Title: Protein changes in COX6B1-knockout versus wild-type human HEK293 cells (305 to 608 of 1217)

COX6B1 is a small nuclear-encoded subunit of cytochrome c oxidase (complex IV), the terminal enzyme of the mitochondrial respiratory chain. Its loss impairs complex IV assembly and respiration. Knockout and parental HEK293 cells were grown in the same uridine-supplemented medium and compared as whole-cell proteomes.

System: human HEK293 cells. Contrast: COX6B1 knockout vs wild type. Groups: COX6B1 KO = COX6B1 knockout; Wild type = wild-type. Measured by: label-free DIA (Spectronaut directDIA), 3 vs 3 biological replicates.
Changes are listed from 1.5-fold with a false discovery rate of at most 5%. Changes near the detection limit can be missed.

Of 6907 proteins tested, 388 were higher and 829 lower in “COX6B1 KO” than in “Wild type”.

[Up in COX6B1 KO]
  Heme oxygenase 1 (HMOX1) [P09601]	2×, 3/3 agree
  Phospholipid hydroperoxide glutathione peroxidase GPX4 (GPX4) [P36969]	2×, 3/3 agree
  Tropomyosin alpha-4 chain (TPM4) [P67936]	2×, 3/3 agree
  Carboxypeptidase Q (CPQ) [Q9Y646]	2×, 3/3 agree
  Rab GDP dissociation inhibitor alpha (GDI1) [P31150]	2×, 3/3 agree
  Arginase-2, mitochondrial (ARG2) [P78540]	2×, 3/3 agree
  Glutathione peroxidase 1 (GPX1) [P07203]	2×, 3/3 agree
  Annexin A6 (ANXA6) [P08133]	2×, 3/3 agree
  Scinderin (SCIN) [Q9Y6U3]	2×, 3/3 agree
  Ubiquitin-conjugating enzyme E2 E3 (UBE2E3) [Q969T4]	2×, 3/3 agree
  Transcription factor MafG (MAFG) [O15525]	2×, 3/3 agree
  Interleukin-1 receptor accessory protein (IL1RAP) [Q9NPH3]	2×, 3/3 agree
  Aldehyde dehydrogenase, mitochondrial (ALDH2) [P05091]	2×, 3/3 agree
  Receptor-interacting serine/threonine-protein kinase 1 (RIPK1) [Q13546]	2×, 3/3 agree
  Phosphoserine phosphatase (PSPH) [P78330]	2×, 3/3 agree
  Pyridoxal kinase (PDXK) [O00764]	2×, 3/3 agree
  Ankyrin repeat and MYND domain-containing protein 2 (ANKMY2) [Q8IV38]	1.9×, 3/3 agree
  Nuclear factor 1 C-type (NFIC) [P08651]	1.9×, 3/3 agree
  WAS/WASL-interacting protein family member 3 (WIPF3) [A6NGB9]	1.9×, 3/3 agree
  Ras GTPase-activating-like protein IQGAP3 (IQGAP3) [Q86VI3]	1.9×, 3/3 agree
  Four and a half LIM domains protein 2 (FHL2) [Q14192]	1.9×, 3/3 agree
  Serine/threonine-protein kinase 17B (STK17B) [O94768]	1.9×, 3/3 agree
  Centrosomal protein of 44 kDa (CEP44) [Q9C0F1]	1.9×, 3/3 agree
  Retinoid-binding protein 7 (RBP7) [Q96R05]	1.9×, 3/3 agree
  Solute carrier family 25 member 16 (SLC25A16) [P16260]	1.9×, 3/3 agree
  GDP-L-fucose synthase (GFUS) [Q13630]	1.9×, 3/3 agree
  Microtubule-associated protein 1S (MAP1S) [Q66K74]	1.9×, 3/3 agree
  Di-N-acetylchitobiase (CTBS) [Q01459]	1.9×, 3/3 agree
  Adenylyl cyclase-associated protein 2 (CAP2) [P40123]	1.9×, 3/3 agree
  Bifunctional UDP-N-acetylglucosamine 2-epimerase/N-acetylmannosamine kinase (GNE) [Q9Y223]	1.9×, 3/3 agree
  Lysosomal alpha-mannosidase (MAN2B1) [O00754]	1.9×, 3/3 agree
  Calumenin (CALU) [O43852]	1.9×, 3/3 agree
  Neurogenic locus notch homolog protein 3 (NOTCH3) [Q9UM47]	1.9×, 3/3 agree
  Rhomboid domain-containing protein 2 (RHBDD2) [Q6NTF9]	1.9×, 3/3 agree
  Transcription elongation factor A protein-like 3 (TCEAL3) [Q969E4]	1.9×, 3/3 agree
  Transforming acidic coiled-coil-containing protein 3 (TACC3) [Q9Y6A5]	1.9×, 3/3 agree
  Lipoma-preferred partner (LPP) [Q93052]	1.9×, 3/3 agree
  Putative hydroxypyruvate isomerase (HYI) [Q5T013]	1.9×, 3/3 agree
  Sorting nexin-24 (SNX24) [Q9Y343]	1.9×, 3/3 agree
  Lysosome membrane protein 2 (SCARB2) [Q14108]	1.9×, 3/3 agree
  Zinc transporter SLC39A7 (SLC39A7) [Q92504]	1.9×, 3/3 agree
  DnaJ homolog subfamily B member 4 (DNAJB4) [Q9UDY4]	1.9×, 3/3 agree
  Solute carrier family 2, facilitated glucose transporter member 1 (SLC2A1) [P11166]	1.9×, 3/3 agree
  Alpha-internexin (INA) [Q16352]	1.9×, 3/3 agree
  Kinesin light chain 3 (KLC3) [Q6P597]	1.9×, 3/3 agree
  Synaptic vesicle glycoprotein 2A (SV2A) [Q7L0J3]	1.9×, 3/3 agree
  Ecto-ADP-ribosyltransferase 3 (ART3) [Q13508]	1.9×, 2/2 agree
  Echinoderm microtubule-associated protein-like 3 (EML3) [Q32P44]	1.9×, 3/3 agree
  Heat shock-related 70 kDa protein 2 (HSPA2) [P54652]	1.9×, 3/3 agree
  Neuronal-specific septin-3 (SEPTIN3) [Q9UH03]	1.9×, 3/3 agree
  Protein FAM221A (FAM221A) [A4D161]	1.8×, 3/3 agree
  Ras-related protein Rab-32 (RAB32) [Q13637]	1.8×, 3/3 agree
  SHC SH2 domain-binding protein 1 (SHCBP1) [Q8NEM2]	1.8×, 3/3 agree
  Thyroid receptor-interacting protein 6 (TRIP6) [Q15654]	1.8×, 3/3 agree
  Filamin-A (FLNA) [P21333]	1.8×, 3/3 agree
  Long-chain fatty acid transport protein 3 (SLC27A3) [Q5K4L6]	1.8×, 3/3 agree
  Glutathione S-transferase theta-2B (GSTT2B) [P0CG30]	1.8×, 3/3 agree
  Thioredoxin reductase 1, cytoplasmic (TXNRD1) [Q16881]	1.8×, 3/3 agree
  Septin-5 (SEPTIN5) [Q99719]	1.8×, 3/3 agree
  Sickle tail protein homolog (KIAA1217) [Q5T5P2]	1.8×, 2/2 agree
  Paxillin (PXN) [P49023]	1.8×, 3/3 agree
  Syntaxin-3 (STX3) [Q13277]	1.8×, 3/3 agree
  Carnitine O-palmitoyltransferase 1, liver isoform (CPT1A) [P50416]	1.8×, 3/3 agree
  Unconventional myosin-IXb (MYO9B) [Q13459]	1.8×, 3/3 agree
  Protein ECT2 (ECT2) [Q9H8V3]	1.8×, 3/3 agree
  Astrocytic phosphoprotein PEA-15 (PEA15) [Q15121]	1.8×, 3/3 agree
  GDH/6PGL endoplasmic bifunctional protein (H6PD) [O95479]	1.8×, 3/3 agree
  Glutathione S-transferase P (GSTP1) [P09211]	1.8×, 3/3 agree
  Lymphokine-activated killer T-cell-originated protein kinase (PBK) [Q96KB5]	1.8×, 3/3 agree
  Histone deacetylase 8 (HDAC8) [Q9BY41]	1.8×, 3/3 agree
  Caspase-8 (CASP8) [Q14790]	1.8×, 3/3 agree
  Protein-tyrosine sulfotransferase 1 (TPST1) [O60507]	1.8×, 3/3 agree
  Integrin alpha-5 (ITGA5) [P08648]	1.8×, 3/3 agree
  Cathepsin B (CTSB) [P07858]	1.8×, 3/3 agree
  Rho guanine nucleotide exchange factor 2 (ARHGEF2) [Q92974]	1.8×, 3/3 agree
  Ribonucleoside-diphosphate reductase subunit M2 (RRM2) [P31350]	1.8×, 3/3 agree
  Protein transport protein Sec24D (SEC24D) [O94855]	1.8×, 3/3 agree
  Myocyte-specific enhancer factor 2A (MEF2A) [Q02078]	1.8×, 3/3 agree
  La-related protein 6 (LARP6) [Q9BRS8]	1.8×, 3/3 agree
  Protein phosphatase 1E (PPM1E) [Q8WY54]	1.8×, 3/3 agree
  Rho guanine nucleotide exchange factor 6 (ARHGEF6) [Q15052]	1.8×, 3/3 agree
  UDP-glucose 4-epimerase (GALE) [Q14376]	1.8×, 3/3 agree
  Four and a half LIM domains protein 3 (FHL3) [Q13643]	1.8×, 3/3 agree
  High mobility group protein B2 (HMGB2) [P26583]	1.8×, 3/3 agree
  Glycogen phosphorylase, liver form (PYGL) [P06737]	1.8×, 3/3 agree
  Tumor protein D53 (TPD52L1) [Q16890]	1.8×, 3/3 agree
  Syntaxin-binding protein 2 (STXBP2) [Q15833]	1.8×, 3/3 agree
  Ras-related protein R-Ras (RRAS) [P10301]	1.8×, 3/3 agree
  Beta-hexosaminidase subunit beta (HEXB) [P07686]	1.8×, 3/3 agree
  Carnitine O-acetyltransferase (CRAT) [P43155]	1.8×, 3/3 agree
  Sialin (SLC17A5) [Q9NRA2]	1.7×, 3/3 agree
  Endoplasmic reticulum metallopeptidase 1 (ERMP1) [Q7Z2K6]	1.7×, 3/3 agree
  Probable bifunctional dTTP/UTP pyrophosphatase/methyltransferase protein (ASMTL) [O95671]	1.7×, 3/3 agree
  Uncharacterized protein CXorf38 (CXorf38) [Q8TB03]	1.7×, 3/3 agree
  Short-chain specific acyl-CoA dehydrogenase, mitochondrial (ACADS) [P16219]	1.7×, 3/3 agree
  G2/mitotic-specific cyclin-B1 (CCNB1) [P14635]	1.7×, 3/3 agree
  Lysosomal alpha-glucosidase (GAA) [P10253]	1.7×, 3/3 agree
  Kinesin-like protein KIF11 (KIF11) [P52732]	1.7×, 3/3 agree
  Secernin-1 (SCRN1) [Q12765]	1.7×, 3/3 agree
  N-acetyltaurine hydrolase (PTER) [Q96BW5]	1.7×, 3/3 agree
  Protein diaphanous homolog 3 (DIAPH3) [Q9NSV4]	1.7×, 3/3 agree
  Histone H1.0 (H1-0) [P07305]	1.7×, 3/3 agree
  Protein RUFY3 (RUFY3) [Q7L099]	1.7×, 3/3 agree
  1,4-alpha-glucan-branching enzyme (GBE1) [Q04446]	1.7×, 3/3 agree
  AP2-associated protein kinase 1 (AAK1) [Q2M2I8]	1.7×, 3/3 agree
  Protein FAM83H (FAM83H) [Q6ZRV2]	1.7×, 3/3 agree
  Transportin-2 (TNPO2) [O14787]	1.7×, 3/3 agree
  Coronin-1A (CORO1A) [P31146]	1.7×, 3/3 agree
  Succinate dehydrogenase assembly factor 2, mitochondrial (SDHAF2) [Q9NX18]	1.7×, 3/3 agree
  CD63 antigen (CD63) [P08962]	1.7×, 3/3 agree
  Clusterin (CLU) [P10909]	1.7×, 3/3 agree
  Chloride intracellular channel protein 1 (CLIC1) [O00299]	1.7×, 3/3 agree
  Palladin (PALLD) [Q8WX93]	1.7×, 3/3 agree
  CD109 antigen (CD109) [Q6YHK3]	1.7×, 3/3 agree
  Protein canopy homolog 3 (CNPY3) [Q9BT09]	1.7×, 3/3 agree
  Ras-related protein Rab-3B (RAB3B) [P20337]	1.7×, 3/3 agree
  RNA-binding protein with multiple splicing (RBPMS) [Q93062]	1.7×, 3/3 agree
  Ras-related protein Rab-27B (RAB27B) [O00194]	1.7×, 3/3 agree
  Decreased expression in renal and prostate cancer protein (DERPC) [P0CG12]	1.7×, 3/3 agree
  Protein PBDC1 (PBDC1) [Q9BVG4]	1.7×, 3/3 agree
  Phosphatidylinositol 3,4,5-trisphosphate 5-phosphatase 2 (INPPL1) [O15357]	1.7×, 3/3 agree
  Dehydrogenase/reductase SDR family member 6 (BDH2) [Q9BUT1]	1.7×, 3/3 agree
  Laminin subunit beta-2 (LAMB2) [P55268]	1.7×, 3/3 agree
  Myosin light chain 6B (MYL6B) [P14649]	1.7×, 3/3 agree
  G-protein coupled receptor family C group 5 member C (GPRC5C) [Q9NQ84]	1.7×, 3/3 agree
  Serine/threonine-protein kinase greatwall (MASTL) [Q96GX5]	1.7×, 3/3 agree
  Ras-related protein Rab-31 (RAB31) [Q13636]	1.7×, 3/3 agree
  CUE domain-containing protein 2 (CUEDC2) [Q9H467]	1.7×, 3/3 agree
  Centrosomal protein of 131 kDa (CEP131) [Q9UPN4]	1.7×, 3/3 agree
  Major facilitator superfamily domain-containing protein 6 (MFSD6) [Q6ZSS7]	1.7×, 3/3 agree
  WAS/WASL-interacting protein family member 1 (WIPF1) [O43516]	1.7×, 3/3 agree
  Galactose mutarotase (GALM) [Q96C23]	1.7×, 3/3 agree
  Septin-8 (SEPTIN8) [Q92599]	1.7×, 3/3 agree
  Cysteine protease ATG4C (ATG4C) [Q96DT6]	1.7×, 3/3 agree
  Kinesin-like protein KIF20A (KIF20A) [O95235]	1.7×, 3/3 agree
  Supervillin (SVIL) [O95425]	1.7×, 3/3 agree
  Uncharacterized protein FLJ45252 (Q6ZSR9)	1.7×, 3/3 agree
  Lactoylglutathione lyase (GLO1) [Q04760]	1.7×, 3/3 agree
  Inositol polyphosphate 1-phosphatase (INPP1) [P49441]	1.6×, 3/3 agree
  Methyl-CpG-binding protein 2 (MECP2) [P51608]	1.6×, 3/3 agree
  Reticulophagy regulator 2 (RETREG2) [Q8NC44]	1.6×, 3/3 agree
  5'-AMP-activated protein kinase subunit beta-2 (PRKAB2) [O43741]	1.6×, 3/3 agree
  G2 and S phase-expressed protein 1 (GTSE1) [Q9NYZ3]	1.6×, 3/3 agree
  Phosphatase and actin regulator 4 (PHACTR4) [Q8IZ21]	1.6×, 3/3 agree
  Transmembrane protein 205 (TMEM205) [Q6UW68]	1.6×, 3/3 agree
  Neurofilament light polypeptide (NEFL) [P07196]	1.6×, 3/3 agree
  Glucose-6-phosphate isomerase (GPI) [P06744]	1.6×, 3/3 agree
  Prolyl 3-hydroxylase 3 (P3H3) [Q8IVL6]	1.6×, 3/3 agree
  Torsin-2A (TOR2A) [Q5JU69]	1.6×, 3/3 agree
  Small integral membrane protein 1 (SMIM1) [B2RUZ4]	1.6×, 3/3 agree
  PDZ and LIM domain protein 7 (PDLIM7) [Q9NR12]	1.6×, 3/3 agree
  Cathepsin Z (CTSZ) [Q9UBR2]	1.6×, 3/3 agree

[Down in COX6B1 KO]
  Thioredoxin domain-containing protein 15 (TXNDC15) [Q96J42]	2.6×, 3/3 agree
  Nucleobindin-1 (NUCB1) [Q02818]	2.6×, 3/3 agree
  Sialidase-1 (NEU1) [Q99519]	2.6×, 3/3 agree
  tRNA (guanosine(18)-2'-O)-methyltransferase TARBP1 (TARBP1) [Q13395]	2.6×, 3/3 agree
  Large ribosomal subunit protein uL18m (MRPL18) [Q9H0U6]	2.6×, 3/3 agree
  CDKN2AIP N-terminal-like protein (CDKN2AIPNL) [Q96HQ2]	2.6×, 3/3 agree
  Mitochondrial ribonuclease P catalytic subunit (PRORP) [O15091]	2.6×, 3/3 agree
  Large ribosomal subunit protein uL30m (MRPL30) [Q8TCC3]	2.6×, 3/3 agree
  Phosphatidate cytidylyltransferase, mitochondrial (TAMM41) [Q96BW9]	2.6×, 3/3 agree
  Mitochondrial tRNA methylthiotransferase CDK5RAP1 (CDK5RAP1) [Q96SZ6]	2.6×, 3/3 agree
  Iron-sulfur cluster assembly 2 homolog, mitochondrial (ISCA2) [Q86U28]	2.6×, 3/3 agree
  Large ribosomal subunit protein bL27m (MRPL27) [Q9P0M9]	2.6×, 3/3 agree
  Iron-sulfur cluster transfer protein NUBPL (NUBPL) [Q8TB37]	2.5×, 3/3 agree
  Mitochondrial assembly of ribosomal large subunit protein 1 (MALSU1) [Q96EH3]	2.5×, 3/3 agree
  Alpha-galactosidase A (GLA) [P06280]	2.5×, 3/3 agree
  Y+L amino acid transporter 2 (SLC7A6) [Q92536]	2.5×, 3/3 agree
  Cyclic AMP-dependent transcription factor ATF-6 alpha (ATF6) [P18850]	2.5×, 2/2 agree
  Electron transfer flavoprotein-ubiquinone oxidoreductase, mitochondrial (ETFDH) [Q16134]	2.5×, 3/3 agree
  Multiple epidermal growth factor-like domains protein 8 (MEGF8) [Q7Z7M0]	2.5×, 2/2 agree
  Progranulin (GRN) [P28799]	2.5×, 3/3 agree
  Large ribosomal subunit protein mL66 (MRPS18A) [Q9NVS2]	2.5×, 3/3 agree
  Small ribosomal subunit protein mS25 (MRPS25) [P82663]	2.5×, 3/3 agree
  Small ribosomal subunit protein uS5m (MRPS5) [P82675]	2.5×, 3/3 agree
  Ubiquinol-cytochrome c reductase complex assembly factor 2 (UQCC2) [Q9BRT2]	2.5×, 3/3 agree
  Calcium-binding and coiled-coil domain-containing protein 2 (CALCOCO2) [Q13137]	2.5×, 3/3 agree
  Ubiquinol-cytochrome c reductase complex assembly factor 4 (UQCC4) [Q4G0I0]	2.5×, 3/3 agree
  NADH dehydrogenase [ubiquinone] 1 alpha subcomplex subunit 3 (NDUFA3) [O95167]	2.5×, 3/3 agree
  Large ribosomal subunit protein uL14m (MRPL14) [Q6P1L8]	2.5×, 3/3 agree
  Large ribosomal subunit protein bL19m (MRPL19) [P49406]	2.5×, 3/3 agree
  Glypican-1 (GPC1) [P35052]	2.5×, 2/2 agree
  Attractin (ATRN) [O75882]	2.5×, 3/3 agree
  Glypican-4 (GPC4) [O75487]	2.5×, 3/3 agree
  tRNA (adenine(58)-N(1))-methyltransferase non-catalytic subunit TRM6 (TRMT6) [Q9UJA5]	2.5×, 3/3 agree
  NADH dehydrogenase [ubiquinone] 1 beta subcomplex subunit 5, mitochondrial (NDUFB5) [O43674]	2.5×, 3/3 agree
  Amyloid beta precursor like protein 2 (APLP2) [Q06481]	2.5×, 3/3 agree
  FAST kinase domain-containing protein 5, mitochondrial (FASTKD5) [Q7L8L6]	2.5×, 3/3 agree
  Syndecan-2 (SDC2) [P34741]	2.5×, 3/3 agree
  F-box only protein 28 (FBXO28) [Q9NVF7]	2.5×, 3/3 agree
  Mitochondrial mRNA pseudouridine synthase RPUSD3 (RPUSD3) [Q6P087]	2.5×, 3/3 agree
  Complement C4-A (C4A) [P0C0L4]	2.5×, 2/2 agree
  Excitatory amino acid transporter 1 (SLC1A3) [P43003]	2.5×, 3/3 agree
  Small ribosomal subunit protein mS23 (MRPS23) [Q9Y3D9]	2.5×, 3/3 agree
  Large ribosomal subunit protein mL55 (MRPL55) [Q7Z7F7]	2.5×, 3/3 agree
  Nucleic acid dioxygenase ALKBH1 (ALKBH1) [Q13686]	2.5×, 3/3 agree
  Nondiscriminating glutamyl-tRNA synthetase EARS2, mitochondrial (EARS2) [Q5JPH6]	2.5×, 3/3 agree
  BolA-like protein 3 (BOLA3) [Q53S33]	2.5×, 3/3 agree
  Ferrochelatase, mitochondrial (FECH) [P22830]	2.5×, 3/3 agree
  Mixed lineage kinase domain-like protein (MLKL) [Q8NB16]	2.4×, 2/2 agree
  Large ribosomal subunit protein mL45 (MRPL45) [Q9BRJ2]	2.4×, 3/3 agree
  Small ribosomal subunit protein bS21m (MRPS21) [P82921]	2.4×, 3/3 agree
  Ribosome-recycling factor, mitochondrial (MRRF) [Q96E11]	2.4×, 3/3 agree
  Small ribosomal subunit protein mS29 (DAP3) [P51398]	2.4×, 3/3 agree
  Small ribosomal subunit protein bS6m (MRPS6) [P82932]	2.4×, 3/3 agree
  FAST kinase domain-containing protein 2, mitochondrial (FASTKD2) [Q9NYY8]	2.4×, 3/3 agree
  F-box/WD repeat-containing protein 1A (BTRC) [Q9Y297]	2.4×, 2/2 agree
  Atypical kinase COQ8A, mitochondrial (COQ8A) [Q8NI60]	2.4×, 3/3 agree
  PCNA-associated factor (PCLAF) [Q15004]	2.4×, 3/3 agree
  Translation factor GUF1, mitochondrial (GUF1) [Q8N442]	2.4×, 3/3 agree
  Small ribosomal subunit protein uS11m (MRPS11) [P82912]	2.4×, 3/3 agree
  Zinc finger protein 217 (ZNF217) [O75362]	2.4×, 3/3 agree
  Methylglutaconyl-CoA hydratase, mitochondrial (AUH) [Q13825]	2.4×, 3/3 agree
  Cationic amino acid transporter 2 (SLC7A2) [P52569]	2.4×, 3/3 agree
  Interferon-induced transmembrane protein 3 (IFITM3) [Q01628]	2.4×, 3/3 agree
  Integral membrane protein 2B (ITM2B) [Q9Y287]	2.4×, 3/3 agree
  Zinc finger protein 48 (ZNF48) [Q96MX3]	2.4×, 2/2 agree
  rRNA methyltransferase 3, mitochondrial (MRM3) [Q9HC36]	2.4×, 3/3 agree
  Phospholipid phosphatase 3 (PLPP3) [O14495]	2.3×, 2/2 agree
  2-(3-amino-3-carboxypropyl)histidine synthase subunit 1 (DPH1) [Q9BZG8]	2.3×, 3/3 agree
  Large ribosomal subunit protein bL28m (MRPL28) [Q13084]	2.3×, 3/3 agree
  Ubiquinone biosynthesis O-methyltransferase, mitochondrial (COQ3) [Q9NZJ6]	2.3×, 3/3 agree
  Mitochondrial amidoxime-reducing component 1 (MTARC1) [Q5VT66]	2.3×, 3/3 agree
  Large ribosomal subunit protein bL21m (MRPL21) [Q7Z2W9]	2.3×, 3/3 agree
  Uncharacterized protein C1orf159 (C1orf159) [Q96HA4]	2.3×, 3/3 agree
  Large ribosomal subunit protein mL49 (MRPL49) [Q13405]	2.3×, 3/3 agree
  Small ribosomal subunit protein mS34 (MRPS34) [P82930]	2.3×, 3/3 agree
  Small ribosomal subunit protein mS35 (MRPS35) [P82673]	2.3×, 3/3 agree
  Alanine aminotransferase 2 (GPT2) [Q8TD30]	2.3×, 3/3 agree
  Large ribosomal subunit protein uL4m (MRPL4) [Q9BYD3]	2.3×, 3/3 agree
  Small ribosomal subunit protein mS27 (MRPS27) [Q92552]	2.3×, 3/3 agree
  Large ribosomal subunit protein bL17m (MRPL17) [Q9NRX2]	2.3×, 3/3 agree
  Cytochrome c oxidase assembly factor 6 homolog (COA6) [Q5JTJ3]	2.3×, 3/3 agree
  Pleckstrin homology-like domain family B member 3 (PHLDB3) [Q6NSJ2]	2.3×, 2/2 agree
  Malonyl-CoA decarboxylase, mitochondrial (MLYCD) [O95822]	2.3×, 3/3 agree
  Small ribosomal subunit protein bS18m (MRPS18C) [Q9Y3D5]	2.3×, 3/3 agree
  Scavenger receptor class B member 1 (SCARB1) [Q8WTV0]	2.3×, 3/3 agree
  Large ribosomal subunit protein uL13m (MRPL13) [Q9BYD1]	2.3×, 3/3 agree
  Mitochondrial import inner membrane translocase subunit Tim8 B (TIMM8B) [Q9Y5J9]	2.3×, 3/3 agree
  DNA-directed RNA polymerase III subunit RPC6 (POLR3F) [Q9H1D9]	2.3×, 3/3 agree
  Zinc finger CCHC domain-containing protein 3 (ZCCHC3) [Q9NUD5]	2.3×, 3/3 agree
  Small ribosomal subunit protein uS9m (MRPS9) [P82933]	2.2×, 3/3 agree
  Small ribosomal subunit protein mS22 (MRPS22) [P82650]	2.2×, 3/3 agree
  Small ribosomal subunit protein uS2m (MRPS2) [Q9Y399]	2.2×, 3/3 agree
  Small ribosomal subunit protein mS33 (MRPS33) [Q9Y291]	2.2×, 3/3 agree
  E3 ubiquitin-protein ligase RNF168 (RNF168) [Q8IYW5]	2.2×, 2/2 agree
  Ankyrin repeat domain-containing protein 46 (ANKRD46) [Q86W74]	2.2×, 2/2 agree
  Large ribosomal subunit protein mL43 (MRPL43) [Q8N983]	2.2×, 3/3 agree
  Homeobox protein Hox-A13 (HOXA13) [P31271]	2.2×, 2/2 agree
  Large ribosomal subunit protein mL38 (MRPL38) [Q96DV4]	2.2×, 3/3 agree
  Large ribosomal subunit protein mL62 (MRPL58) [Q14197]	2.2×, 3/3 agree
  NADH dehydrogenase [ubiquinone] 1 alpha subcomplex subunit 9, mitochondrial (NDUFA9) [Q16795]	2.2×, 3/3 agree
  NADH dehydrogenase [ubiquinone] 1 beta subcomplex subunit 3 (NDUFB3) [O43676]	2.2×, 3/3 agree
  Small ribosomal subunit protein uS15m (MRPS15) [P82914]	2.2×, 3/3 agree
  Large ribosomal subunit protein mL64 (GADD45GIP1) [Q8TAE8]	2.2×, 3/3 agree
  Iron-sulfur cluster assembly factor IBA57, mitochondrial (IBA57) [Q5T440]	2.2×, 3/3 agree
  Small ribosomal subunit protein uS3m (MRPS24) [Q96EL2]	2.2×, 3/3 agree
  Large ribosomal subunit protein uL3m (MRPL3) [P09001]	2.2×, 3/3 agree
  Large ribosomal subunit protein uL23m (MRPL23) [Q16540]	2.2×, 3/3 agree
  Oxaloacetate tautomerase FAHD1, mitochondrial (FAHD1) [Q6P587]	2.2×, 3/3 agree
  Cadherin-2 (CDH2) [P19022]	2.2×, 3/3 agree
  5-taurinomethyluridine-[tRNA] synthase subunit MTO1, mitochondrial (MTO1) [Q9Y2Z2]	2.2×, 3/3 agree
  Cysteine desulfurase (NFS1) [Q9Y697]	2.2×, 3/3 agree
  Cytochrome c oxidase assembly factor 4 homolog, mitochondrial (COA4) [Q9NYJ1]	2.2×, 3/3 agree
  Cytochrome c oxidase subunit 4 isoform 1, mitochondrial (COX4I1) [P13073]	2.2×, 3/3 agree
  Hepatocyte nuclear factor 3-alpha (FOXA1) [P55317]	2.2×, 2/2 agree
  Large ribosomal subunit protein mL63 (MRPL57) [Q9BQC6]	2.2×, 3/3 agree
  Cochlin (COCH) [O43405]	2.2×, 3/3 agree
  Large ribosomal subunit protein uL16m (MRPL16) [Q9NX20]	2.2×, 3/3 agree
  Cytoplasmic tRNA 2-thiolation protein 1 (CTU1) [Q7Z7A3]	2.2×, 3/3 agree
  Large ribosomal subunit protein uL24m (MRPL24) [Q96A35]	2.2×, 3/3 agree
  Large ribosomal subunit protein mL40 (MRPL40) [Q9NQ50]	2.2×, 3/3 agree
  Leucine-rich repeat and fibronectin type III domain-containing protein 1 (LRFN1) [Q9P244]	2.2×, 3/3 agree
  Large ribosomal subunit protein mL39 (MRPL39) [Q9NYK5]	2.2×, 3/3 agree
  Heat shock protein 75 kDa, mitochondrial (TRAP1) [Q12931]	2.2×, 3/3 agree
  Inositol polyphosphate 4-phosphatase type II (INPP4B) [O15327]	2.2×, 3/3 agree
  Matrix metalloproteinase-15 (MMP15) [P51511]	2.2×, 3/3 agree
  Metal transporter CNNM1 (CNNM1) [Q9NRU3]	2.2×, 2/2 agree
  Capping protein, Arp2/3 and myosin-I linker protein 2 (CARMIL2) [Q6F5E8]	2.2×, 2/2 agree
  Large ribosomal subunit protein mL65 (MRPS30) [Q9NP92]	2.2×, 3/3 agree
  Serine--tRNA ligase, mitochondrial (SARS2) [Q9NP81]	2.2×, 3/3 agree
  Gamma-aminobutyric acid receptor-associated protein-like 2 (GABARAPL2) [P60520]	2.1×, 3/3 agree
  Prostate tumor-overexpressed gene 1 protein (PTOV1) [Q86YD1]	2.1×, 2/2 agree
  Thioredoxin-related transmembrane protein 4 (TMX4) [Q9H1E5]	2.1×, 3/3 agree
  D-aminoacyl-tRNA deacylase 1 (DTD1) [Q8TEA8]	2.1×, 3/3 agree
  rRNA methyltransferase 1, mitochondrial (MRM1) [Q6IN84]	2.1×, 3/3 agree
  rRNA methyltransferase 2, mitochondrial (MRM2) [Q9UI43]	2.1×, 3/3 agree
  Large ribosomal subunit protein mL42 (MRPL42) [Q9Y6G3]	2.1×, 3/3 agree
  Small ribosomal subunit protein uS14m (MRPS14) [O60783]	2.1×, 3/3 agree
  NADH dehydrogenase [ubiquinone] 1 alpha subcomplex assembly factor 4 (NDUFAF4) [Q9P032]	2.1×, 3/3 agree
  Mitochondrial ribosome-associated GTPase 1 (MTG1) [Q9BT17]	2.1×, 3/3 agree
  CD320 antigen (CD320) [Q9NPF0]	2.1×, 3/3 agree
  Putative GTP-binding protein 6 (GTPBP6) [O43824]	2.1×, 3/3 agree
  Ephrin-B1 (EFNB1) [P98172]	2.1×, 3/3 agree
  Large ribosomal subunit protein mL54 (MRPL54) [Q6P161]	2.1×, 3/3 agree
  Small ribosomal subunit protein bS16m (MRPS16) [Q9Y3D3]	2.1×, 3/3 agree
  Large ribosomal subunit protein mL41 (MRPL41) [Q8IXM3]	2.1×, 3/3 agree
  12S rRNA N(4)-cytidine methyltransferase METTL15 (METTL15) [A6NJ78]	2.1×, 3/3 agree
  Mitochondrial intermembrane space import and assembly protein 40 (CHCHD4) [Q8N4Q1]	2.1×, 3/3 agree
  tRNA (34-2'-O)-methyltransferase regulator WDR6 (WDR6) [Q9NNW5]	2.1×, 3/3 agree
  Large ribosomal subunit protein mL44 (MRPL44) [Q9H9J2]	2.1×, 3/3 agree
  Ribosome biogenesis protein NOP53 (NOP53) [Q9NZM5]	2.1×, 3/3 agree
  Interferon gamma receptor 1 (IFNGR1) [P15260]	2.1×, 3/3 agree
  Neuropilin-2 (NRP2) [O60462]	2.1×, 3/3 agree